**Proteins of the metabolic (albumin/globulin) fraction of mature kernels of durum wheat cultivar Simeto (rows 1–202 of 404)**

Flour from mature kernels of Simeto, a modern improved durum wheat (Triticum durum) widely grown in Italy, was extracted with a cold salt buffer, and the soluble proteins were precipitated with methanol. This metabolic fraction mainly holds the enzymes and other soluble albumins and globulins of the grain, rather than the gluten storage proteins. Proteins were matched against reviewed sequences from bread wheat, rice, barley, maize and other cereals, so many names refer to the closest catalogued homolog from another species.

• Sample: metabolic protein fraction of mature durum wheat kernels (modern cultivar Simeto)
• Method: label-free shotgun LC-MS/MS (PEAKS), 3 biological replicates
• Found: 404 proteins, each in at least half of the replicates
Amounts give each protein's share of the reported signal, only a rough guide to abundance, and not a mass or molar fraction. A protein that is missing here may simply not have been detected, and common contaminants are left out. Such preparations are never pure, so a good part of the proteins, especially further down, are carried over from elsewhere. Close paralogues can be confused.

id	description	organism	amount (ppm)	seen_in	usual_location
BMY1	Beta-amylase	Hordeum vulgare	110000	3/3	
P17314	Alpha-amylase/trypsin inhibitor CM3	Triticum durum	83000	3/3	secreted
Q9ST57	Serpin-Z2A	Triticum durum	37000	3/3	
P16159	Alpha-amylase/trypsin inhibitor CM16	Triticum durum	32000	3/3	secreted
P16347	Endogenous alpha-amylase/subtilisin inhibitor	Triticum durum	27000	3/3	
OsI_13867	Cupincin	Oryza sativa	27000	3/3	secreted
HSP70	Heat shock 70 kDa protein	Zea mays	26000	3/3	
P12783	Phosphoglycerate kinase, cytosolic	Triticum durum	24000	3/3	cytoplasm
GAPC	Glyceraldehyde-3-phosphate dehydrogenase 1, cytosolic	Hordeum vulgare	23000	3/3	cytoplasm
Os05g0140800	Glucose and ribitol dehydrogenase homolog	Oryza sativa	23000	3/3	
B19.1A	Late embryogenesis abundant protein B19.1A	Hordeum vulgare	21000	3/3	
P23901	Aldose reductase	Hordeum vulgare	20000	3/3	
P24296	Non-specific lipid-transfer protein	Triticum durum	19000	3/3	
Os01g0760600	Aspartate aminotransferase, cytoplasmic	Oryza sativa	19000	3/3	cytoplasm
HVA1	ABA-inducible protein PHV A1	Hordeum vulgare	17000	3/3	
Q9ST58	Serpin-Z1C	Triticum durum	16000	3/3	
P62785	Histone H4 variant TH011	Triticum durum	15000	3/3	nucleus and chromosome
H4	Histone H4.3	Zea mays	15000	3/3	nucleus and chromosome
WZCI	Serpin-Z1A	Triticum durum	14000	3/3	
P16851	Alpha-amylase/trypsin inhibitor CM2	Triticum durum	13000	3/3	secreted
P01084	Alpha-amylase inhibitor 0.53	Triticum durum	13000	3/3	secreted
IHA-B1-2	Alpha-amylase inhibitor WDAI-3	Triticum durum	10000	3/3	secreted
AVNLB	Avenin-like b1	Triticum durum	10000	3/3	
BMY1	Beta-amylase	Secale cereale	9700	3/3	
Q43691	Trypsin/alpha-amylase inhibitor CMX2	Triticum durum	9100	3/3	secreted
FBA2	Fructose-bisphosphate aldolase 2, cytoplasmic	Oryza sativa	9100	3/3	cytoplasm and cytosol
RIP30A	Protein synthesis inhibitor II	Hordeum vulgare	8800	3/3	cytoplasm
DHAR1	Probable glutathione S-transferase DHAR1, cytosolic	Oryza sativa	8000	3/3	cytoplasm and cytosol
PDI	Protein disulfide-isomerase	Triticum durum	8000	3/3	endoplasmic reticulum
GLYI-11	Lactoylglutathione lyase	Oryza sativa	7800	3/3	
CLPB1	Chaperone protein ClpB1	Oryza sativa	7300	3/3	cytoplasm and cytosol
ATPB	ATP synthase subunit beta, mitochondrial	Oryza sativa	7200	3/3	mitochondrion
ENO2	Enolase 2	Zea mays	7100	3/3	cytoplasm
rsca	Basic endochitinase A	Secale cereale	6900	3/3	
PER1	1-Cys peroxiredoxin PER1	Triticum durum	6600	3/3	nucleus and cytoplasm
BMY1	Beta-amylase Tri a 17	Triticum durum	6400	3/3	
SAHH	Adenosylhomocysteinase	Triticum durum	6300	3/3	
P93692	Serpin-Z2B	Triticum durum	6000	3/3	
THI1.3	Purothionin A-1	Triticum durum	5900	3/3	secreted
CYP	Peptidyl-prolyl cis-trans isomerase	Zea mays	5500	3/3	cytoplasm
EMH2	Em protein H2	Triticum durum	5500	3/3	
HSP21	Small heat shock protein, chloroplastic	Triticum durum	5400	3/3	plastid and chloroplast
PEP4	Phosphoenolpyruvate carboxylase 2	Zea mays	5000	3/3	cytoplasm
P82900	Non-specific lipid-transfer protein 2G	Triticum durum	4900	3/3	secreted and cell wall
hsp16.9A	16.9 kDa class I heat shock protein 1	Triticum durum	4900	3/3	cytoplasm
O64394	Thioredoxin H-type	Triticum durum	4800	3/3	cytoplasm
Q43772	UTP--glucose-1-phosphate uridylyltransferase	Hordeum vulgare	4600	3/3	cytoplasm
XYLA	Xylose isomerase	Hordeum vulgare	4500	3/3	
P34937	Triosephosphate isomerase, cytosolic	Hordeum vulgare	4100	3/3	cytoplasm
SS2	Sucrose synthase 2	Hordeum vulgare	4000	3/3	
rscc	Basic endochitinase C	Secale cereale	3800	3/3	
RPS12	Small ribosomal subunit protein eS12	Hordeum vulgare	3800	3/3	
P04730	Gamma-gliadin	Triticum durum	3600	3/3	
P82901	Non-specific lipid-transfer protein 2P	Triticum durum	3400	3/3	
P29305	14-3-3-like protein A	Hordeum vulgare	3300	3/3	
RAN2	GTP-binding nuclear protein Ran-2	Oryza sativa	3300	3/3	nucleus
LEA1	Late embryogenesis abundant protein 1	Oryza sativa	3300	3/3	
LEA17	Late embryogenesis abundant protein 17	Oryza sativa	3300	3/3	nucleus
P93805	Phosphoglucomutase, cytoplasmic 2	Zea mays	3200	3/3	cytoplasm
P42210	Phytepsin	Hordeum vulgare	3000	3/3	vacuole
P29546	Elongation factor 1-beta	Triticum durum	2900	3/3	
P33044	Antifungal protein R	Hordeum vulgare	2900	3/3	
P23951	26 kDa endochitinase 2	Hordeum vulgare	2900	3/3	
ENO1	Enolase	Oryza sativa	2700	3/3	cytoplasm
P20158	Defensin-like protein 1	Triticum durum	2700	3/3	
PR4A	Wheatwin-1	Triticum durum	2600	3/3	
OBAP2A	Oil body-associated protein 2A	Zea mays	2500	3/3	
RPL7A-1	Large ribosomal subunit protein eL8z	Oryza sativa	2500	3/3	
P27806	Histone H1	Triticum durum	2400	3/3	nucleus and chromosome
GAPC	Glyceraldehyde-3-phosphate dehydrogenase, cytosolic	Oryza sativa	2400	3/3	cytoplasm
GLU4	Endoglucanase 11	Oryza sativa	2300	3/3	secreted
Os08g0191100	Putative aconitate hydratase, cytoplasmic	Oryza sativa	2300	3/3	cytoplasm
P68428	Histone H3.2	Triticum durum	1900	3/3	nucleus and chromosome
NDKR	Nucleoside diphosphate kinase 1	Oryza sativa	1800	3/3	
Q9ZRI8	Formate dehydrogenase, mitochondrial	Hordeum vulgare	1800	3/3	mitochondrion
blt801	Glycine-rich RNA-binding protein blt801	Hordeum vulgare	1800	3/3	
P16315	Glutenin, low molecular weight subunit PTDUCD1	Triticum durum	1700	3/3	
CBP2	Serine carboxypeptidase 2	Triticum durum	1700	3/3	
P52894	Alanine aminotransferase 2	Hordeum vulgare	1700	3/3	
WAXY	Granule-bound starch synthase 1, chloroplastic/amyloplastic	Triticum durum	1600	3/3	plastid and chloroplast
SS1	Sucrose synthase 1	Hordeum vulgare	1600	3/3	
RPL5A	Large ribosomal subunit protein uL18	Oryza sativa	1600	3/3	cytoplasm and nucleus
Os02g0794700	Leucine aminopeptidase 2, chloroplastic	Oryza sativa	1600	3/3	plastid and chloroplast
TEF1	Elongation factor 1-alpha	Triticum durum	1600	3/3	cytoplasm
Os05g0573700	Ketol-acid reductoisomerase, chloroplastic	Oryza sativa	1600	3/3	plastid and chloroplast
P36183	Endoplasmin homolog	Hordeum vulgare	1600	3/3	endoplasmic reticulum
R40G3	Ricin B-like lectin R40G3	Oryza sativa	1600	3/3	
HOP	Hsp70-Hsp90 organizing protein	Triticum durum	1500	3/3	cytoplasm and nucleus
PDI	Protein disulfide-isomerase	Hordeum vulgare	1500	3/3	endoplasmic reticulum
HSP82	Heat shock protein 82	Zea mays	1500	3/3	cytoplasm
THI1.1	Alpha-1-purothionin	Triticum durum	1500	3/3	secreted
P84964	Defensin Tm-AMP-D1.2	Triticum durum	1400	3/3	
P20159	Defensin-like protein 2	Triticum durum	1400	3/3	
ADHIII	Alcohol dehydrogenase class-3	Oryza sativa	1400	3/3	cytoplasm
Os02g0815500	Alcohol dehydrogenase class-3	Oryza sativa	1400	3/3	cytoplasm
RACK1A	Small ribosomal subunit protein RACK1z	Oryza sativa	1400	3/3	cytoplasm and cell membrane
Os06g0486800	Formate dehydrogenase 1, mitochondrial	Oryza sativa	1300	3/3	mitochondrion
Os02g0805200	Proliferating cell nuclear antigen	Oryza sativa	1300	3/3	nucleus
RAB15	Dehydrin Rab15	Triticum durum	1300	3/3	
RPS19A	Small ribosomal subunit protein eS19	Oryza sativa	1300	3/3	
P06659	Gamma-gliadin B	Triticum durum	1300	3/3	
CPN60	RuBisCO large subunit-binding protein subunit beta, chloroplastic	Secale cereale	1300	3/3	plastid and chloroplast
Os10g0478200	Malate dehydrogenase, cytoplasmic	Oryza sativa	1300	3/3	cytoplasm
BIPE2	Luminal-binding protein 2	Zea mays	1200	3/3	endoplasmic reticulum
OBAP1A	Oil body-associated protein 1A	Zea mays	1200	3/3	lipid droplet
UMPS1	Uridine 5'-monophosphate synthase	Oryza sativa	1200	3/3	
P02276	Histone H2A.2.1	Triticum durum	1200	3/3	nucleus and chromosome
RPS10-2	Small ribosomal subunit protein eS10y	Oryza sativa	1200	3/3	cytoplasm
ACT1	Actin-1	Oryza sativa	1200	3/3	cytoplasm and cytoskeleton
XIPI	Xylanase inhibitor protein 1	Triticum durum	1200	3/3	secreted
OBAP2B	Oil body-associated protein 2B	Zea mays	1200	3/3	
ADH1	Alcohol dehydrogenase 1	Hordeum vulgare	1100	3/3	cytoplasm
Os02g0218200	Aminopeptidase M1-A	Oryza sativa	1100	3/3	membrane and microsome membrane
RPL3	Large ribosomal subunit protein uL3	Oryza sativa	1100	3/3	cytoplasm
RPS4	Small ribosomal subunit protein eS4	Oryza sativa	1100	3/3	cytoplasm
ME1	NADP-dependent malic enzyme	Phaseolus vulgaris	1100	3/3	cytoplasm
Q43470	14-3-3-like protein B	Hordeum vulgare	1100	3/3	
D2KFH1	Avenin-like a4	Triticum durum	1100	3/3	
PR4B	Wheatwin-2	Triticum durum	1000	3/3	
TBP1	26S proteasome regulatory subunit 6A homolog	Oryza sativa	1000	3/3	cytoplasm and nucleus
P00068	Cytochrome c	Triticum durum	1000	3/3	mitochondrion
P30792	2,3-bisphosphoglycerate-independent phosphoglycerate mutase	Zea mays	990	3/3	cytoplasm
ALDH5F1	Succinate-semialdehyde dehydrogenase, mitochondrial	Oryza sativa	980	3/3	mitochondrion
SDH1	Succinate dehydrogenase [ubiquinone] flavoprotein subunit, mitochondrial	Oryza sativa	960	3/3	mitochondrion
PRXIIE-2	Peroxiredoxin-2E-2, chloroplastic	Oryza sativa	950	3/3	plastid and chloroplast
FBA1	Fructose-bisphosphate aldolase 1, cytoplasmic	Oryza sativa	950	3/3	cytoplasm and cytosol
RPS7	Small ribosomal subunit protein eS7	Hordeum vulgare	940	3/3	
FKBP70	70 kDa peptidyl-prolyl isomerase	Triticum durum	940	3/3	
CAT1	Catalase isozyme 1	Hordeum vulgare	930	3/3	peroxisome and glyoxysome
PAE1	Proteasome subunit alpha type-5	Oryza sativa	920	3/3	cytoplasm and nucleus
P04725	Alpha/beta-gliadin A-V	Triticum durum	910	3/3	
P40621	HMG1/2-like protein	Triticum durum	910	3/3	nucleus
Os02g0621700	Succinate--CoA ligase [ADP-forming] subunit beta, mitochondrial	Oryza sativa	900	3/3	mitochondrion
EMH5	Em protein H5	Triticum durum	880	3/3	
GRF1	14-3-3-like protein GF14-6	Zea mays	870	3/3	
PAA1	Proteasome subunit alpha type-6	Oryza sativa	830	3/3	cytoplasm and nucleus
ME6	NADP-dependent malic enzyme, chloroplastic	Oryza sativa	820	3/3	plastid and chloroplast
SUS3	Sucrose synthase 3	Oryza sativa	810	3/3	
HSP81-1	Heat shock protein 81-1	Oryza sativa	810	3/3	cytoplasm
SKP1	SKP1-like protein 1	Oryza sativa	800	3/3	nucleus
Os01g0679700	Large ribosomal subunit protein eL43z	Oryza sativa	780	3/3	
SPDSYN1	Spermidine synthase 1	Oryza sativa	780	3/3	
Q9LKJ3	Alpha-glucan phosphorylase, H isozyme	Triticum durum	780	3/3	cytoplasm
PHI1	Glucose-6-phosphate isomerase, cytosolic	Zea mays	780	3/3	cytoplasm
PDC2	Pyruvate decarboxylase 2	Oryza sativa	770	3/3	
BIP2	Heat shock 70 kDa protein BIP2	Oryza sativa	760	3/3	endoplasmic reticulum
RPL11	Large ribosomal subunit protein uL5	Oryza sativa	750	3/3	nucleus and cytoplasm
TSA	2-Cys peroxiredoxin BAS1, chloroplastic	Triticum durum	750	3/3	plastid and chloroplast
P04727	Alpha/beta-gliadin clone PW8142	Triticum durum	750	3/3	
SODA.4	Superoxide dismutase [Mn] 3.1, mitochondrial	Zea mays	720	3/3	mitochondrion
TCTP	Translationally-controlled tumor protein homolog	Triticum durum	720	3/3	cytoplasm
P93693	Serpin-Z1B	Triticum durum	720	3/3	
PCM	Protein-L-isoaspartate O-methyltransferase	Triticum durum	710	3/3	cytoplasm
P10385	Glutenin, low molecular weight subunit	Triticum durum	700	2/3	
ACT1	Actin-1	Zea mays	690	3/3	cytoplasm and cytoskeleton
BGLU26	Beta-glucosidase 26	Oryza sativa	670	3/3	
EM	Em protein	Triticum durum	660	3/3	
Q5I7K9	Large ribosomal subunit protein eL30	Triticum durum	650	3/3	
PBF1	Proteasome subunit beta type-1	Oryza sativa	640	3/3	cytoplasm and nucleus
PDIL2-2	Protein disulfide isomerase-like 2-2	Oryza sativa	620	3/3	secreted
AGD2	Probable LL-diaminopimelate aminotransferase, chloroplastic	Oryza sativa	620	3/3	plastid and chloroplast
OsI_011536	Histone H3.3	Oryza sativa	610	3/3	nucleus and chromosome
Os07g0577700	Succinate--CoA ligase [ADP-forming] subunit alpha, mitochondrial	Oryza sativa	600	3/3	mitochondrion
P41378	Eukaryotic initiation factor 4A	Triticum durum	600	3/3	
P0CZ08	Avenin-like a3	Triticum durum	580	3/3	
Os03g0743400	Probable histone H2A variant 3	Oryza sativa	580	3/3	nucleus and chromosome
Os03g0162200	Probable histone H2A variant 1	Oryza sativa	580	3/3	nucleus and chromosome
P06471	B3-hordein	Hordeum vulgare	570	3/3	
R40C1	Ricin B-like lectin R40C1	Oryza sativa	550	3/3	
Q02437	Glucan endo-1,3-beta-glucosidase GIV	Hordeum vulgare	550	3/3	vacuole
Os01g0270100	Cysteine proteinase inhibitor 12	Oryza sativa	540	3/3	secreted
OsI_021120	Proteasome subunit alpha type-4-1	Oryza sativa	540	3/3	cytoplasm and nucleus
PRO2	Profilin-2	Triticum durum	540	3/3	cytoplasm and cytoskeleton
ACT7	Actin-7	Oryza sativa	530	3/3	cytoplasm and cytoskeleton
GF14D	14-3-3-like protein GF14-D	Oryza sativa	530	3/3	
RPP2A	Large ribosomal subunit protein P2A	Zea mays	500	3/3	
HSP24.1	24.1 kDa heat shock protein, mitochondrial	Oryza sativa	490	3/3	mitochondrion
RPT1B	26S proteasome regulatory subunit 7B	Oryza sativa	480	3/3	cytoplasm and nucleus
Os03g0776000	Glucose-6-phosphate isomerase, cytosolic A	Oryza sativa	480	3/3	cytoplasm
ATPA	ATP synthase subunit alpha, mitochondrial	Triticum durum	480	2/3	mitochondrion
P46225	Triosephosphate isomerase, chloroplastic	Secale cereale	470	3/3	plastid and chloroplast
P21292	Gamma-gliadin	Triticum durum	470	3/3	
ATPA	ATP synthase subunit alpha, mitochondrial	Oryza sativa	470	3/3	mitochondrion
RPS27	Small ribosomal subunit protein eS27	Hordeum vulgare	460	3/3	
Os12g0623900	5-methyltetrahydropteroyltriglutamate--homocysteine methyltransferase 1	Oryza sativa	450	3/3	cytoplasm and cytosol
UAM1	UDP-arabinopyranose mutase 1	Oryza sativa	440	3/3	Golgi
P0CZ10	Avenin-like a6	Triticum durum	440	3/3	
HSP81-3	Heat shock protein 81-3	Oryza sativa	420	3/3	cytoplasm
P04464	Calmodulin	Triticum durum	420	3/3	
Ub-CEP52-1	Ubiquitin-ribosomal protein eL40z fusion protein	Oryza sativa	420	3/3	cytoplasm and nucleus
UBC5B	Ubiquitin-conjugating enzyme E2 5B	Oryza sativa	410	3/3	
P84971	Defensin Tk-AMP-D4	Triticum durum	410	3/3	
R40G2	Ricin B-like lectin R40G2	Oryza sativa	400	3/3	
AGP-S	Glucose-1-phosphate adenylyltransferase small subunit, chloroplastic/amyloplastic	Triticum durum	400	3/3	plastid and chloroplast
PAB1	Proteasome subunit alpha type-2	Oryza sativa	400	3/3	cytoplasm and nucleus
CAT2	Catalase isozyme 2	Hordeum vulgare	390	3/3	peroxisome and glyoxysome
BIP1	Heat shock 70 kDa protein BIP1	Oryza sativa	390	3/3	endoplasmic reticulum
PAF1	Proteasome subunit alpha type-1	Oryza sativa	380	3/3	cytoplasm and nucleus
Os06g0246500	Pyruvate dehydrogenase E1 component subunit alpha-2, mitochondrial	Oryza sativa	380	3/3	mitochondrion
ARG1	Arginase 1, mitochondrial	Oryza sativa	370	3/3	mitochondrion
B0616E02-H0507E05.7	Arginase 1, mitochondrial	Oryza sativa	370	3/3	mitochondrion
RPL9	Large ribosomal subunit protein uL6	Oryza sativa	370	3/3	

Beta-amylase, which is stored in the endosperm, heads the list, followed by alpha-amylase/trypsin inhibitors and serpins. Glycolytic enzymes (phosphoglycerate kinase, cytosolic GAPDH, aldolase, enolase, triosephosphate isomerase) rank high alongside desiccation-related seed proteins such as late embryogenesis abundant protein B19.1A, Em protein H2, ABA-inducible HVA1 and small heat shock proteins. Histone H4 is also among the abundant rows.